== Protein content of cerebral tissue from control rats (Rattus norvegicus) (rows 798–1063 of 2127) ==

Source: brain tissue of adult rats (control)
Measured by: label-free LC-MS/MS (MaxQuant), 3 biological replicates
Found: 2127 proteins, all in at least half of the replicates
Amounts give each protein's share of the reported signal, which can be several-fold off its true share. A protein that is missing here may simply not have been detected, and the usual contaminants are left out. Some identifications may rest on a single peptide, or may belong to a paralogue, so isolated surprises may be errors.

26S proteasome non-ATPase regulatory subunit 4 (Psmd4): 94 ppm; Proteasome subunit beta (Psmb1): 93 ppm; Voltage-gated potassium channel subunit beta-2 (Kcnab2): 93 ppm; Ubiquitin carboxyl-terminal hydrolase (Uchl3): 93 ppm; DnaJ homolog subfamily A member 1 (Dnaja1): 93 ppm; WD repeat-containing protein 37 (Wdr37): 93 ppm; Sodium-dependent neutral amino acid transporter SLC6A17 (Slc6a17): 92 ppm; Reticulocalbin-2 (Rcn2): 92 ppm; ATP synthase complex subunit 8 (Mt-atp8): 92 ppm.
Mitogen-activated protein kinase 3 (Mapk3): 92 ppm; Eukaryotic translation initiation factor 5 (Eif5): 92 ppm; Cytochrome b-c1 complex subunit 6, mitochondrial (Uqcrh): 91 ppm; Vesicle amine transport 1-like (Vat1l): 91 ppm; Proteasome subunit beta (Psmb5): 90 ppm; A0A0G2JTG7: 90 ppm; Ubiquitin-conjugating enzyme E2 D3 (Ube2d3): 90 ppm; A0A0G2K8Q8: 90 ppm; Inositol polyphosphate-4-phosphatase type I A (Inpp4a): 89 ppm.
Adenylosuccinate lyase (Adsl): 89 ppm; Actin related protein 3B (Actr3b): 89 ppm; Glycerol-3-phosphate dehydrogenase, mitochondrial (Gpd2): 89 ppm; Centaurin beta (Adap1): 89 ppm; Histidine triad nucleotide binding protein 2 (Hint2): 89 ppm; Clusterin (Clu): 89 ppm; Alpha-internexin (Ina): 89 ppm; Toll-interacting protein (Tollip): 89 ppm; COP9 signalosome complex subunit 2 (Cops2): 89 ppm.
Endoplasmic reticulum resident protein 29 (Erp29): 89 ppm; Dynein light chain 1, cytoplasmic (Dynll1): 88 ppm; Ribonuclease inhibitor (Rnh1): 88 ppm; Prenylcysteine oxidase 1 (Pcyox1): 88 ppm; Large ribosomal subunit protein eL30 (Rpl30): 88 ppm; Phosphodiesterase (Pde2a): 88 ppm; Eukaryotic translation initiation factor 3 subunit A (Eif3a): 88 ppm; Protein NDRG4 (Ndrg4): 87 ppm; non-specific serine/threonine protein kinase (Mink1): 87 ppm.
Ig gamma-2B chain C region (Igh-1a): 87 ppm; Serine/threonine-protein phosphatase 2A 56 kDa regulatory subunit (Ppp2r5e): 87 ppm; Large ribosomal subunit protein eL31 (Rpl31): 86 ppm; Gephyrin (Gphn): 86 ppm; D3Z8I7: 86 ppm; Oxysterol-binding protein (Osbpl1a): 86 ppm; Cold shock domain-containing protein E1 (Csde1): 86 ppm; Dynein light intermediate chain (Dync1li2): 85 ppm; Valine--tRNA ligase (Vars1): 85 ppm.
Long-chain specific acyl-CoA dehydrogenase, mitochondrial (Acadl): 85 ppm; Copine-6 (Cpne6): 85 ppm; Xaa-Pro dipeptidase (Pepd): 85 ppm; SH3-containing GRB2-like protein 3-interacting protein 1 (Sgip1): 84 ppm; C-1-tetrahydrofolate synthase, cytoplasmic (Mthfd1): 84 ppm; Thioredoxin reductase 1, cytoplasmic (Txnrd1): 84 ppm; Proline-rich transmembrane protein 2 (Prrt2): 83 ppm; LOC367586 protein (LOC367586): 83 ppm; Microsomal glutathione S-transferase 3 (Mgst3): 83 ppm.
Synaptobrevin homolog YKT6 (Ykt6): 83 ppm; 26S proteasome non-ATPase regulatory subunit 13 (Psmd13): 82 ppm; VPS26 retromer complex component B (Vps26b): 82 ppm; CASK interacting protein 1 (Caskin1): 82 ppm; Low molecular weight phosphotyrosine protein phosphatase (Acp1): 82 ppm; F-box/LRR-repeat protein 16 (Fbxl16): 81 ppm; Hydroxyacyl-coenzyme A dehydrogenase, mitochondrial (Hadh): 81 ppm; Aminoacylase-1A (Acy1a): 81 ppm; UV excision repair protein RAD23 homolog B (Rad23b): 81 ppm.
Alpha-centractin (Actr1a): 81 ppm; Neural F box protein NFB42 (Fbxo2): 80 ppm; Small ArfGAP 1 (Smap1): 80 ppm; Protein rogdi homolog (Rogdi): 80 ppm; CRACD like (Cracdl): 80 ppm; Glial fibrillary acidic protein (Gfap): 79 ppm; Probable proton-coupled zinc antiporter SLC30A3 (Slc30a3): 79 ppm; Secretory carrier-associated membrane protein (Scamp5): 79 ppm; calcium/calmodulin-dependent protein kinase (Camkk1): 79 ppm.
Aflatoxin B1 aldehyde reductase member 2 (Akr7a2): 79 ppm; D4A4P3: 78 ppm; Ras-related protein Rab-35 (Rab35): 78 ppm; Arginine--tRNA ligase, cytoplasmic (Rars1): 78 ppm; Q6PDV6: 77 ppm; Adenine phosphoribosyltransferase (Aprt): 77 ppm; Far upstream element-binding protein 2 (Khsrp): 77 ppm; Large ribosomal subunit protein eL38 (Rpl38l1): 77 ppm; Hepatoma-derived growth factor-related protein 3 (Hdgfl3): 77 ppm.
CLIP-associating protein 2 (Clasp2): 77 ppm; Complement C3 (C3): 77 ppm; Complex I assembly factor ACAD9, mitochondrial (Acad9): 77 ppm; S-adenosylmethionine synthase (Mat2a): 77 ppm; Rho guanine nucleotide exchange factor 2 (Arhgef2): 77 ppm; Gap junction alpha-1 protein (Gja1): 76 ppm; Small ribosomal subunit protein uS10 (Rps20): 76 ppm; Isoleucine--tRNA ligase, mitochondrial (Iars2): 76 ppm; Proteasome subunit alpha type-4 (Psma4): 76 ppm.
Cytoplasmic dynein 1 intermediate chain 1 (Dync1i1): 76 ppm; 3-hydroxyacyl-CoA dehydrogenase type-2 (Hsd17b10): 75 ppm; IQ motif and SEC7 domain-containing protein 1 (Iqsec1): 75 ppm; Cystatin-B (Cstb): 74 ppm; Carboxypeptidase E (Cpe): 74 ppm; Coatomer subunit beta' (Copb2): 74 ppm; Casein kinase II subunit alpha (Csnk2a1): 74 ppm; Synaptoporin (Synpr): 74 ppm; ArfGAP with GTPase domain, ankyrin repeat and PH domain 3 (Agap3): 74 ppm.
Disks large homolog 1 (Dlg1): 74 ppm; Phosphatidylinositol 5-phosphate 4-kinase type-2 alpha (Pip4k2a): 74 ppm; Dynactin 3-like 1 (Dctn3): 73 ppm; Geranylgeranyl transferase type-2 subunit alpha (Rabggta): 73 ppm; Neurocalcin-delta (Ncald): 73 ppm; Vinculin (Vcl): 73 ppm; Large ribosomal subunit protein uL29 (Rpl35): 72 ppm; Histone H2B type 1 (Q00715): 72 ppm; NADH-ubiquinone oxidoreductase chain 5 (Mt-nd5): 72 ppm.
Caprin-1 (Caprin1): 72 ppm; Ras-related protein Rab-6B (Rab6a): 72 ppm; Microtubule-associated protein RP/EB family member 1 (Mapre1): 72 ppm; COP9 signalosome complex subunit 5 (Cops5): 72 ppm; Amyloid-beta precursor protein (App): 71 ppm; peptidylprolyl isomerase (Fkbp2): 71 ppm; A0A0G2JU11: 71 ppm; COP9 signalosome complex subunit 3 (Cops3): 71 ppm; Elongin-B (Elob): 71 ppm.
26S proteasome non-ATPase regulatory subunit 6 (Psmd6): 70 ppm; Large ribosomal subunit protein uL15 (Rpl27a): 70 ppm; Kinesin light chain 1 (Klc1): 70 ppm; A0A140TAI6: 70 ppm; Large subunit ribosomal protein L36a, isoform CRA_a (Rpl36a): 69 ppm; Small ribosomal subunit protein uS8 (Rps15a): 69 ppm; Neurofilament light polypeptide (Nefl): 68 ppm; Hemopexin (Hpx): 68 ppm; Hypoxia up-regulated protein 1 (Hyou1): 68 ppm.
Peptidyl-prolyl cis-trans isomerase FKBP4 (Fkbp4): 68 ppm; 40S ribosomal protein S7 (Rps7): 68 ppm; Septin-4 (Septin4): 68 ppm; Hepatocyte growth factor-regulated tyrosine kinase substrate (Hgs): 68 ppm; Large ribosomal subunit protein eL28 (Rpl28): 68 ppm; GTPase HRas (Hras): 68 ppm; 6-phosphogluconolactonase (Pgls): 67 ppm; MAP kinase-activating death domain protein (Madd): 67 ppm; calcium/calmodulin-dependent protein kinase (Camk1d): 67 ppm.
Large ribosomal subunit protein eL20 (Rpl18a): 67 ppm; AP-1 complex subunit gamma (Ap1g1): 67 ppm; Plastin-3 (Pls3): 67 ppm; Large ribosomal subunit protein eL24 (Rpl24): 67 ppm; Large ribosomal subunit protein eL19 (Rpl19): 67 ppm; Oligodendrocyte-myelin glycoprotein (Omg): 67 ppm; NADH dehydrogenase [ubiquinone] 1 beta subcomplex subunit 5, mitochondrial (Ndufb5): 67 ppm; NCK interacting protein with SH3 domain (Nckipsd): 67 ppm; Prolow-density lipoprotein receptor-related protein 1 (Lrp1): 67 ppm.
SET binding factor 1 (Sbf1): 66 ppm; Striatin (Strn): 66 ppm; Tyrosine--tRNA ligase, cytoplasmic (Yars1): 66 ppm; Eukaryotic translation initiation factor 3 subunit B (Eif3b): 66 ppm; Eukaryotic translation initiation factor 4 gamma 1 (Eif4g1): 66 ppm; Aspartate--tRNA ligase, cytoplasmic (Dars1): 66 ppm; A0A0G2JTN4: 66 ppm; Glycogen debranching enzyme (Agl): 66 ppm; Mitochondrial import inner membrane translocase subunit Tim13 (Timm13): 66 ppm.
Paralemmin-1 (Palm): 66 ppm; N-acetylneuraminate-9-phosphate synthase (Nans): 65 ppm; RNA helicase (Eif4a1): 65 ppm; D3ZSL2: 65 ppm; GRIP1-associated protein 1 (Gripap1): 65 ppm; Transcription intermediary factor 1-beta (Trim28): 65 ppm; COP9 signalosome complex subunit 1 (Gps1): 64 ppm; Aldo-keto reductase family 1, member B7 (Akr1b7): 64 ppm; Ras GTPase-activating protein-binding protein 2 (G3bp2): 64 ppm.
Sacsin (Sacs): 64 ppm, detected in 2 of 3; Leucine-rich glioma-inactivated protein 1 (Lgi1): 64 ppm; Phospholysine phosphohistidine inorganic pyrophosphate phosphatase (Lhpp): 64 ppm; Versican core protein (Vcan): 64 ppm; Lon protease homolog, mitochondrial (Lonp1): 64 ppm; Basigin (Bsg): 64 ppm; Protein NDRG3 (Ndrg3): 64 ppm; Diacylglycerol kinase (Dgkb): 64 ppm; Dematin actin binding protein (Dmtn): 64 ppm.
Proteasome subunit beta type-4 (Psmb4): 64 ppm; Q6IRF8: 63 ppm; Ubiquitin conjugating enzyme E2 V2 (Ube2v2): 63 ppm; Splicing factor proline/glutamine rich (Polypyrimidine tract binding protein associated) (Sfpq): 63 ppm; Alpha-2-HS-glycoprotein (Ahsg): 63 ppm; Proliferation-associated protein 2G4 (Pa2g4): 63 ppm; Acid phosphatase 6, lysophosphatidic (Acp6): 63 ppm; 26S proteasome regulatory subunit 6B (Psmc4): 62 ppm; Multifunctional fusion protein (Aldh4a1): 62 ppm.
threonine--tRNA ligase (Tars1): 62 ppm; Annexin (Anxa6): 62 ppm; Enoyl-CoA delta isomerase 1, mitochondrial (Eci1): 62 ppm; General vesicular transport factor p115 (Uso1): 62 ppm; Serine-threonine kinase receptor-associated protein (Strap): 62 ppm; Coiled-coil-helix-coiled-coil-helix domain containing 3 (Chchd3): 61 ppm; Q6AY58: 61 ppm; Calcium/calmodulin-dependent protein kinase kinase 2 (Camkk2): 61 ppm; EF-hand domain-containing protein (ENSRNOG00000065686): 61 ppm.
Large ribosomal subunit protein eL21 (Rpl21): 61 ppm; Bis(5'-nucleosyl)-tetraphosphatase [asymmetrical] (Nudt2): 61 ppm; Histone-lysine N-methyltransferase SETD7 (Setd7): 60 ppm; Cullin-3 (Cul3): 60 ppm; NADH dehydrogenase [ubiquinone] 1 beta subcomplex subunit 7 (Ndufb7): 60 ppm; Protein kinase C (Prkca): 60 ppm; F7ESM5: 60 ppm; RNA-splicing ligase RtcB homolog (Rtcb): 60 ppm; Abl-interactor 2 (Abi2): 60 ppm.
Calcium/calmodulin dependent serine protein kinase (Cask): 60 ppm; RAP1 GTPase activating protein 2 (Rap1gap2): 60 ppm; Pyridoxal phosphate homeostasis protein (Plpbp): 60 ppm; Mitochondrial pyruvate carrier 2 (Mpc2): 60 ppm; Inositol-trisphosphate 3-kinase A (Itpka): 60 ppm; Histone H1.4 (H1-4): 60 ppm; Cystathionine beta-synthase (Cbs): 59 ppm; NADH dehydrogenase [ubiquinone] 1 beta subcomplex subunit 1 (Ndufb1): 59 ppm; Serine/arginine-rich splicing factor 2 (Srsf2): 59 ppm.
Alpha-endosulfine (Ensa): 59 ppm; Small ribosomal subunit protein eS28 (Rps28): 59 ppm; Calponin-3 (Cnn3): 59 ppm; M0RCJ9: 59 ppm; Ribosomal protein L32 like 3 (Rpl32l3): 59 ppm; Serine/threonine-protein kinase BRSK1 (Brsk1): 59 ppm; Vesicle trafficking 1 (Vta1): 59 ppm; Programmed cell death protein 5 (Pdcd5): 59 ppm; Acyl-coenzyme A thioesterase THEM4 (Them4): 58 ppm.
Rho guanine nucleotide exchange factor 7 (Arhgef7): 58 ppm; Heterogeneous nuclear ribonucleoprotein Q (Syncrip): 58 ppm; Small glutamine-rich tetratricopeptide repeat-containing protein beta (Sgtb): 58 ppm; Protein kinase C and casein kinase substrate in neurons 2 protein (Pacsin2): 58 ppm; Ephexin-1 (Ngef): 57 ppm; Large ribosomal subunit protein eL22 (Rpl22): 57 ppm, detected in 2 of 3; Neuronal growth regulator 1 (Negr1): 57 ppm; Phosphodiesterase (Pde1a): 57 ppm; Fumarylacetoacetase (Fah): 57 ppm.
Calcium voltage-gated channel auxiliary subunit alpha2delta 1 (Cacna2d1): 57 ppm; 2-oxoglutarate dehydrogenase-like, mitochondrial (Ogdhl): 57 ppm; Protein SGT1 homolog (Sugt1): 57 ppm; EPM2A interacting protein 1 (Epm2aip1): 56 ppm; LOC500183 protein (LOC500183): 56 ppm; Probable ATP-dependent RNA helicase DDX6 (Ddx6): 56 ppm; Glycogen synthase kinase-3 beta (Gsk3b): 56 ppm; Synapsin-3 (Syn3): 56 ppm; Adenosine kinase (Adk): 56 ppm.
D-aminoacyl-tRNA deacylase (Dtd1): 56 ppm; RAB11-binding protein RELCH (Relch): 55 ppm; Chloride intracellular channel protein (Clic4): 55 ppm; Cofilin 2 (Cfl2): 55 ppm; NADH dehydrogenase [ubiquinone] 1 beta subcomplex subunit 4 (Ndufb4): 55 ppm; Eukaryotic translation initiation factor 2 subunit 3, X-linked (Eif2s3): 55 ppm; Major prion protein (Prnp): 55 ppm; Homer protein homolog 1 (Homer1): 55 ppm; Inositol 1,4,5-trisphosphate-gated calcium channel ITPR1 (Itpr1): 54 ppm.
Prolyl endopeptidase-like (Prepl): 54 ppm; M0R4R4: 54 ppm; Sodium- and chloride-dependent GABA transporter 1 (Slc6a1): 54 ppm; Mitogen-activated protein kinase 15 (Mapk15): 54 ppm, detected in 2 of 3; Metallothionein-3 (Mt3): 53 ppm; A0A0G2JXD0: 53 ppm; Large ribosomal subunit protein eL33 (Rpl35al5): 53 ppm; Regulator of G-protein signaling 7 (Rgs7): 53 ppm; Rho-related GTP-binding protein RhoB (Rhob): 53 ppm.
Coatomer subunit alpha (Copa): 53 ppm; Vesicular inhibitory amino acid transporter (Slc32a1): 53 ppm; Protein lin-7 homolog (Lin7a): 53 ppm; Histidine--tRNA ligase, cytoplasmic (Hars1): 53 ppm; Casein kinase II subunit beta (Csnk2b): 53 ppm; Trifunctional enzyme subunit beta, mitochondrial (Hadhb): 53 ppm; Vesicle-trafficking protein SEC22b (Sec22b): 53 ppm; DIRAS family GTPase 1 (Diras1): 52 ppm; Malignant T-cell-amplified sequence (Mcts1): 52 ppm.
Proteasome activator complex subunit 1 (Psme1): 52 ppm; Hemoglobin alpha, adult chain 3 (Hba-a3): 52 ppm; Malic enzyme (Me1): 52 ppm; 3-mercaptopyruvate sulfurtransferase (Mpst): 52 ppm; Myosin-9 (Myh9): 52 ppm.